== Arabidopsis thaliana WRKY6 (WRKY transcription factor 6) ==

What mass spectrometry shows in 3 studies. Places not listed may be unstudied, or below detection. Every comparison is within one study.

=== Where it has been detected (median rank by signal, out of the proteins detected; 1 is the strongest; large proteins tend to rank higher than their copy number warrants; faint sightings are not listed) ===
• whole plant — #2300 of 10000 (1 study)

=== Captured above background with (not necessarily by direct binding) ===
• AHA-labelled click enrichment vs no-AHA control, in click-enriched newly synthesized proteins from Arabidopsis thaliana seedlings: quantified only in AHA unstressed (n=4)
• histone H2B-TurboID pull-down vs nuclear TurboID-YFP control, in biotin-labelled streptavidin pull-downs from transgenic Arabidopsis thaliana seedlings expressing nuclear TurboID-YFP: 3.4-fold (n=3)